# ETFA – Electron transfer flavoprotein subunit alpha, Oryctolagus cuniculus

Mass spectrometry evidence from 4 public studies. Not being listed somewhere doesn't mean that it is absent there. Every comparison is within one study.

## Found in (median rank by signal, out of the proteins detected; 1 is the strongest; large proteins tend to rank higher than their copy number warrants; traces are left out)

heart left ventricle: #110 of 4300 (1 study)
liver (Oryctolagus cuniculus with Rabbit haemorrhagic disease virus): #350 of 1200 (1 study)
liver: #330 of 800 (3 studies, 320 to 340)